== PF3D7_1404500, rRNA biogenesis protein RRP5, putative in Plasmodium falciparum [Q8IM49] ==

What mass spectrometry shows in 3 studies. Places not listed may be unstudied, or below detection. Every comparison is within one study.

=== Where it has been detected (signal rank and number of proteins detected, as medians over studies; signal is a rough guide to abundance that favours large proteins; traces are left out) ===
- cultured cells [#1300 of 3500 (1 study)]
- gametocytes [#1900 of 4300 (1 study)]
- asexual blood stage (Plasmodium falciparum with Homo sapiens) [#2300 of 5900 (1 study)]

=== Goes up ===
- DPL deletion vs wild type, day 9, in Plasmodium falciparum IGP2 gametocytes in cultured human red blood cells: 1.5× (n=4)